Leucine-rich repeats and immunoglobulin-like domains protein 1 (LRIG1) in Homo sapiens [Q96JA1]

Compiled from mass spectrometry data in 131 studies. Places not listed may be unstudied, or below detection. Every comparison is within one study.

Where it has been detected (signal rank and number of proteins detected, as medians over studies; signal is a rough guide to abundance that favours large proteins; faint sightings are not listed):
  SEM cells; rank 200 of 8100 (1 study)
  Ewing sarcoma cells; rank 1200 of 7300 (1 study)
  COR-L24 cells; rank 1400 of 8500 (1 study)
  KGN cells; rank 1600 of 4100 (1 study)
  neural progenitor cells; rank 2200 of 7500 (2 studies, 1000 to 3300)
  hippocampus; rank 2000 of 5300 (1 study)
  differentiated neural progenitor cells; rank 2100 of 5900 (1 study)
  brain; rank 2300 of 5700 (2 studies, 2100 to 2400)
  Ishikawa cells; rank 2500 of 6800 (1 study)
  H9 embryonic stem cells; rank 2000 of 4600 (1 study)
  iPSC-derived neural cells; rank 3000 of 8300 (1 study)
  diffuse intrinsic pontine glioma cells; rank 1900 of 3300 (1 study)
  white matter; rank 2700 of 6900 (1 study)
  LGG275 astrocytoma cells; rank 2400 of 5300 (1 study)
  cultured adipocytes; rank 2600 of 6000 (1 study)
  iPSC-derived cardiac cells; rank 2800 of 6800 (1 study)
  T47D cells; rank 2600 of 5900 (1 study)
  NCI-H660 cells; rank 3500 of 9500 (1 study)
  neural stem cells; rank 3300 of 8400 (2 studies, 3100 to 3500)
  embryonic stem cells; rank 3500 of 9000 (3 studies, 3400 to 5700)
  cortical organoids; rank 2600 of 4900 (1 study)
  cerebral cortex; rank 2900 of 6100 (2 studies, 2100 to 3700)
  LNCaP cells; rank 3300 of 7600 (2 studies, 2200 to 4400)
  prefrontal cortex; rank 3700 of 8500 (1 study)
  TIG-3 cells; rank 3400 of 6700 (1 study)
  JJN-3 cells; rank 3900 of 8400 (1 study)
  frontal cortex; rank 2700 of 4100 (1 study)
  mesenchymal stem cells; rank 3400 of 6300 (1 study)
  iPSC-derived astrocytes; rank 3600 of 6800 (4 studies, 2000 to 4000)
  endometrium; rank 2800 of 4000 (1 study)
  CD4+ T cells; rank 3900 of 7700 (1 study)
  CA1 region of hippocampus; rank 3300 of 5300 (1 study)
  iPSC-derived neuronal cells; rank 3900 of 7600 (1 study)
  interventricular septum; rank 3400 of 5400 (1 study)
  HEK293T cells; rank 4100 of 8000 (2 studies, 3000 to 5100)
  high-grade glioma; rank 3100 of 4600 (1 study)
  glioblastoma cells; rank 3900 of 7200 (3 studies, 2700 to 5700)
  DKFZ-BT40 cells; rank 3500 of 5600 (1 study)
  foreskin fibroblasts; rank 4500 of 9000 (1 study)
  DKFZ-BT66 cells; rank 3600 of 5700 (1 study)
  Flp-In T-REx 293 cells; rank 4500 of 8300 (1 study)
  induced pluripotent stem cells; rank 4400 of 7800 (10 studies, middle half 3100 to 4800)
  colon organoids; rank 4400 of 7500 (1 study)
  Flp-In 293 cells; rank 4400 of 7700 (1 study)
  embryoid bodies; rank 4300 of 7200 (1 study)
  HEK293 cells; rank 4800 of 8800 (2 studies, 4500 to 5200)
  SW1463 cells; rank 4800 of 8600 (1 study)
  prostate cancer organoids; rank 4400 of 7100 (1 study)
  pancreatic tumor; rank 4600 of 7600 (1 study)
  HUVEC; rank 4800 of 8500 (1 study)
  HAP1 cells; rank 4400 of 7100 (1 study)
  exocrine pancreas; rank 4400 of 6700 (1 study)
  iPSC-derived endothelial cells; rank 4500 of 6700 (1 study)
  left ventricle; rank 4500 of 6700 (2 studies, 3900 to 5000)
  iPSC-derived astrocytes (Homo sapiens with JC polyomavirus); rank 4800 of 7600 (1 study)
  MDA-MB-231 cells; rank 4700 of 7000 (2 studies, 3200 to 6200)
  ovarian tumor; rank 4900 of 7700 (2 studies, 4400 to 5400)
  NALM-6 cells; rank 5200 of 8100 (1 study)
  hippocampal graft (Homo sapiens with Mus musculus); rank 5000 of 7600 (1 study)
  iPSC-derived cardiomyocytes; rank 6100 of 11000 (1 study)
  MIA PaCa-2 cells; rank 5400 of 8600 (1 study)
  IMR-90 cells; rank 5100 of 7500 (1 study)
  glioma stem cells; rank 5600 of 8500 (2 studies, 4400 to 6700)
  D283 Med cells; rank 5900 of 9600 (1 study)
  brain endothelial cells; rank 5700 of 8500 (1 study)
  MDA-MB-468 cells; rank 6500 of 11000 (1 study)
  endothelial colony forming cells; rank 5700 of 8300 (1 study)
  blood outgrowth endothelial cells; rank 5700 of 8300 (1 study)
  kidney endothelial cells; rank 5900 of 8500 (1 study)
  cardiac endothelial cells; rank 5900 of 8400 (1 study)
  Merkel cell carcinoma xenograft tumor (Homo sapiens with Mus musculus); rank 6600 of 11000 (1 study)
  1321N1 cells; rank 6800 of 11000 (1 study)

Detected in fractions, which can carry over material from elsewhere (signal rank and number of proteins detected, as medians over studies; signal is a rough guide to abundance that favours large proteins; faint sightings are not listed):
  HEK293T cells, lysosomes; rank 430 of 2600 (1 study)
  naive pluripotent stem cells, chromatin; rank 760 of 5600 (1 study)
  angular gyrus, sarkosyl-insoluble fraction; rank 1500 of 7500 (1 study)
  engineered vascular tissue, soluble extract; rank 2400 of 8100 (1 study)

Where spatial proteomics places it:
  plasma membrane; U2OS cells
  endoplasmic reticulum (UniProt gives cell membrane); SGBS adipocytes

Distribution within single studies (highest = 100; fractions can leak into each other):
  T47D cells 100, HCC1419 cells 78, HCC1143 cells 36, SUM149PT cells 32, down to BT-20 cells 25
  BEL-1 cells cell surface 100, RS4;11 cells cell surface 90, SEM cells cell surface 89, TOM-1 cells cell surface 41, down to SUP-B15 cells cell surface 32
  COG-LL-402h cells 100, 697 cells 93, COG-LL-319h cells 79, TALL-104 cells 67, down to BE-13 cells 9
  COR-L24 cells 100, SU.86.86 cells 1, KYSE-270 cells 1, TT cells 1
  white adipose tissue 100, stromal vascular fraction 30, adipocytes 19
  fractions of HEK293T cells: REEP5-positive ER membrane vesicles 100, microsomes 20, whole 9

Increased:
  22Rv1 prostate cancer cells vs benign RWPE-1 cells, both in MEM [human 22Rv1 prostate cancer cells vs human RWPE-1 benign prostate epithelial cells]: quantified only in 22Rv1 (n=3)
  c9+FTLD-TDP vs healthy control [brain tissue from human donors]: 1.6× (n=10)
  1% O2 vs 20% O2 for 7 days [primary human coronary artery endothelial cells cultured for 7 days]: quantified only in 1% O2 (n=5)
  late basophilic stage vs proerythroblast/early basophilic stage [FACS-sorted erythroid cells from in vitro differentiation of human CD34+ hematopoietic stem and progenitor cells]: 1.7× (n=4)
  polychromatophilic stage vs late basophilic stage [FACS-sorted erythroid cells from in vitro differentiation of human CD34+ hematopoietic stem and progenitor cells]: 1.7× (n=4)
  TSPAN3 overexpression vs CD63 overexpression [extracellular vesicles from human HEK-293T cells]: 2.2× (n=3)
  10 mM FAC vs untreated [human Huh7 hepatoma cells]: 2.6× (n=4)
  1 mM FAC with copper vs untreated [human Huh7 hepatoma cells]: 1.9× (n=4)
  10 mM FAC with copper vs untreated [human Huh7 hepatoma cells]: 2.4× (n=4)
  serum starvation (0.01% FBS, 1 day) vs complete medium [proliferative early-passage human IMR90 lung fibroblasts]: 4× (n=3)
  day 1 vs day 0 of neuronal differentiation [H9 human embryonic stem cells differentiating into induced neurons by NGN2 induction]: 1.6× (n=2)
  LNCaP prostate cancer cells vs benign RWPE-1 cells, both in MEM [human LNCaP prostate cancer cells vs human RWPE-1 benign prostate epithelial cells]: quantified only in LNCaP (n=3)
  10 nM R1881 vs ethanol vehicle [human LNCaP cells grown in charcoal-stripped serum medium]: 3.1× (n=3)
  EZH2 inhibitor vs DMSO [human OCI-Ly18 diffuse large B cell lymphoma cells]: 2.1× (n=4)
  EZH2 inhibitor vs DMSO [human OCI-Ly7 diffuse large B cell lymphoma cells]: 1.5× (n=4)
  IL-1β priming vs unprimed [conditioned medium of placenta-derived mesenchymal stromal cells from human donors]: 1.8× (n=3)
  day 3 vs day 0 of neuronal induction, 2D culture [human ReNcell neural stem cells differentiated into neurons]: 2.4× (n=2)
  day 8 vs day 0 of neuronal induction, 2D culture [human ReNcell neural stem cells differentiated into neurons]: 2.3× (n=2)
  day 18 vs day 0 of neuronal induction, 2D culture [human ReNcell neural stem cells differentiated into neurons]: 1.8× (n=2)
  day 3 vs day 0 of neuronal induction, 3D culture [human ReNcell neural stem cells differentiated into neurons]: 1.5× (n=2)
  day 18 vs day 0 of neuronal induction, 3D culture [human ReNcell neural stem cells differentiated into neurons]: 1.4× (n=2)
  semantic dementia vs non-demented controls [laser-microdissected grey matter of temporal cortex from human post-mortem brain]: 1.6× (n=22)
  oscillatory shear stress vs static [human umbilical vein endothelial cells (HUVEC) cultured under flow or static conditions]: 2.1× (n=4)
  1 nM R1881 for 14 h vs DMSO [human VCaP prostate cancer cells after 2 days in hormone-deprived medium]: 5.5× (n=3)
  1 nM R1881 for 28 h vs DMSO [human VCaP prostate cancer cells after 2 days in hormone-deprived medium]: 5× (n=3)

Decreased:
  LPS (24 h) vs untreated [differentiated polarized monolayers of human ARPE-19 cells]: 1.3× (n=3)
  interferon gamma vs untreated [cultured human brain endothelial cells]: 1.7× (n=3)
  embryoid body differentiation vs undifferentiated stem cells [embryoid bodies differentiated from human HS980 embryonic stem cells vs human HS980 embryonic stem cells]: 1.7× (n=3)
  COX6B1 knockout vs wild type [human HEK293 cells]: quantified only in Wild type (n=3)
  hypoxia (1% O2, 1 week) vs normoxia (21% O2) [human HEK293 wild-type cells]: 2.1× (n=3)
  TSPAN2 overexpression vs CD63 overexpression [extracellular vesicles from human HEK-293T cells]: 1.6× (n=3)
  MG132 vs DMSO in cysteine-free medium [human HEK293T cells]: 1.7× (n=4)
  MLN4924 vs DMSO in cysteine-free medium [human HEK293T cells]: 2× (n=4)
  Inflachromene (5 days) vs untreated [proliferative early-passage human IMR90 lung fibroblasts]: 1.6× (n=3)
  induced hepatocytes vs iPSCs, both control [induced hepatocytes differentiated from human iPSCs in culture vs human induced pluripotent stem cells]: quantified only in iPSC control (n=5)
  day 4 vs day 0 of neuronal differentiation [H9 human embryonic stem cells differentiating into induced neurons by NGN2 induction]: 2× (n=2)
  day 6 vs day 0 of neuronal differentiation [H9 human embryonic stem cells differentiating into induced neurons by NGN2 induction]: 2.4× (n=2)
  day 8 vs day 0 of neuronal differentiation [H9 human embryonic stem cells differentiating into induced neurons by NGN2 induction]: 2.7× (n=2)
  day 10 vs day 0 of neuronal differentiation [H9 human embryonic stem cells differentiating into induced neurons by NGN2 induction]: 2.9× (n=2)
  day 12 vs day 0 of neuronal differentiation [H9 human embryonic stem cells differentiating into induced neurons by NGN2 induction]: 3.6× (n=2)
  day 7 of neuronal induction vs undifferentiated iPSCs [human iPSC-derived cells carrying doxycycline-inducible NGN2, cultured feeder-free]: 2.3× (n=3)
  JC polyomavirus infection (day 28) vs mock infection [small extracellular vesicles from the supernatant of human iPSC-derived astrocytes]: 2.7× (n=4)
  iPSC-derived endothelial cells (day 21) vs undifferentiated iPSCs [human iPSC-derived endothelial cells vs human induced pluripotent stem cells]: 3.3× (n=3)
  day 17 of differentiation vs day 0 [human induced pluripotent stem cells differentiated into keratinocytes in culture]: 3.7× (n=5)
  day 3 of neuronal differentiation vs undifferentiated iPSCs [human KOLF2.1J iPSCs differentiated into neurons in culture]: 2.3× (n=5)
  day 7 of neuronal differentiation vs undifferentiated iPSCs [human KOLF2.1J iPSCs differentiated into neurons in culture]: 6.3× (n=5)
  day 10 of neuronal differentiation vs undifferentiated iPSCs [human KOLF2.1J iPSCs differentiated into neurons in culture]: 8.6× (n=5)
  day 14 of neuronal differentiation vs undifferentiated iPSCs [human KOLF2.1J iPSCs differentiated into neurons in culture]: 6.1× (n=5); this study has 2 more such comparisons
  day 4 of differentiation vs day 0 iPSCs [human Ff-I01 iPSCs differentiated into hepatocyte-like cells in 2D culture]: 5× (n=2)
  day 7 of differentiation vs day 0 iPSCs [human Ff-I01 iPSCs differentiated into hepatocyte-like cells in 2D culture]: 7.7× (n=3)
  day 9 of differentiation vs day 0 iPSCs [human Ff-I01 iPSCs differentiated into hepatocyte-like cells in 2D culture]: 9.3× (n=3)
  day 11 of differentiation vs day 0 iPSCs [human Ff-I01 iPSCs differentiated into hepatocyte-like cells in 2D culture]: 9.5× (n=3); this study has 3 more such comparisons
  basal-out suspension culture vs Matrigel culture, both in differentiation medium for 6 days [human jejunal enteroids derived from adult stem cells]: quantified only in Matrigel enteroids (n=4)
  apical-out suspension culture vs Matrigel culture, both in differentiation medium for 6 days [human jejunal enteroids derived from adult stem cells]: quantified only in Matrigel enteroids (n=4)
  erdafitinib-resistant vs parental [human JMSU1 bladder cancer cells]: 2.2× (n=3)
  compound T (48 h) vs DMSO [human LNCaP cells]: 1.9× (n=3)
  TR-57 (150 nM, 48 h) vs DMSO vehicle [human MDA-MB-231 triple-negative breast cancer cells]: 8× (n=11)
  CTCF degradation by IAA (48 h) vs untreated [human SEM B-cell acute lymphoblastic leukemia cells carrying an auxin-inducible degron on CTCF]: 1.5× (n=3)
  rosiglitazone vs DMSO (4 days) [in vitro differentiated human SGBS adipocytes]: 1.6× (n=4)
  10 µM TBBPS vs DMSO (4 days) [in vitro differentiated human SGBS adipocytes]: 1.5× (n=4)
  rosiglitazone vs DMSO (8 days) [in vitro differentiated human SGBS adipocytes]: 1.6× (n=3)
  10 µM TBBPA vs DMSO (8 days) [in vitro differentiated human SGBS adipocytes]: 2.3× (n=4)
  10 µM TBBPS vs DMSO (8 days) [in vitro differentiated human SGBS adipocytes]: 1.5× (n=4)
  8 days vs 0 min of differentiation [human pluripotent stem cells differentiating into cerebral organoids]: 1.8× (n=4)
  hypoxia vs normoxia, both at pH 6.4 [human SW1222 colorectal cancer cells]: 2.3× (n=3)
  2% DMSO vs N2B27 medium without DMSO [human naive pluripotent stem cells differentiated in 2D culture toward trophectoderm]: 1.8×
  temozolomide for 3 days vs untreated [human U251 glioblastoma cells under continuous temozolomide treatment]: 1.7× (n=5)
  temozolomide for 6 days vs untreated [human U251 glioblastoma cells under continuous temozolomide treatment]: 2.8× (n=5)
  temozolomide for 21 days vs untreated [human U251 glioblastoma cells under continuous temozolomide treatment]: 1.5× (n=5)
  laminar vs oscillatory shear stress [human umbilical vein endothelial cells (HUVEC) cultured under flow or static conditions]: 2.9× (n=4)

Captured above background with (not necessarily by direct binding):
  FLAG-SPSB1 pull-down vs empty vector pull-down [anti-FLAG pull-downs from human 293FT cells]: quantified only in SPSB1 bait (n=4)
  LYN-miniTurbo pull-down vs GFP-miniTurbo, both DMSO [streptavidin pull-downs of miniTurbo proximity labelling in human Flp-In T-REx 293 cells]: 4× (n=3)
  TurboID-TMEM192 vs cytosolic TurboID-NES, both after starvation and replenishment [streptavidin pull-downs of biotinylated proteins from human Flp-In T-REx 293 cells expressing TurboID fusions]: quantified only in TMEM192 replenished (n=3)
  endocytosed biotinylated capture vs control capture, hypoxia [streptavidin pull-downs from patient-derived glioblastoma culture U3047MG]: 13× (n=3)

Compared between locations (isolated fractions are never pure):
  foreskin fibroblasts vs H9 embryonic stem cells [Homo sapiens]: 1.5× lower (n=3)
  CD44-negative GLAST-negative oligodendrocyte-like cells vs CD44-positive GLAST-positive astrocyte-like cells [sorted cells of the IDH1-mutant astrocytoma-derived line LGG275 after growth factor withdrawal]: 2.8× lower (n=3)
  MoVes vs small EVs [extracellular vesicles from human MDA-MB-231 breast cancer cells]: 1.9× higher (n=3)

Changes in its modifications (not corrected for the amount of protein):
  S1069 phosphorylation (Q96JA1): 10% serum (10 min) vs untreated [human cardiac myocytes (HCM) in culture]: 2× lower (n=4)
  S1069 phosphorylation (Q96JA1): USP7 inhibitor (2 h) vs untreated [human retinal pigment epithelial cells]: 1.7× lower (n=3)
  S1069 phosphorylation (Q96JA1): USP7 inhibitor (4 h) vs untreated [human retinal pigment epithelial cells]: 1.8× lower (n=2)
  S1069 phosphorylation (Q96JA1): 4 days vs 0 min of differentiation [human pluripotent stem cells differentiating into cerebral organoids]: 1.8× lower (n=4)
  S1069 phosphorylation (Q96JA1): 8 days vs 0 min of differentiation [human pluripotent stem cells differentiating into cerebral organoids]: 1.9× lower (n=4)
  T1034 phosphorylation (Q96JA1): 10% serum (10 min) vs untreated [human cardiac myocytes (HCM) in culture]: 27× lower (n=4)
  T917 phosphorylation (Q96JA1): 4 days vs 0 min of differentiation [human pluripotent stem cells differentiating into cerebral organoids]: 3.2× lower (n=4)
  T917 phosphorylation (Q96JA1): 8 days vs 0 min of differentiation [human pluripotent stem cells differentiating into cerebral organoids]: 3.5× lower (n=4)